Title: Felis catus PIGR (Polymeric immunoglobulin receptor)

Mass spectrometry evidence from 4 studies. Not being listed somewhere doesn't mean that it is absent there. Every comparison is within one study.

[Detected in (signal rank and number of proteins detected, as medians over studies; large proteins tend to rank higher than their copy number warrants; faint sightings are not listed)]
  urine | #26 of 200 (1 study)
  blood serum | #190 of 860 (2 studies, 77 to 310)
  renal cortex | #480 of 2600 (1 study)
  renal medulla | #710 of 2400 (1 study)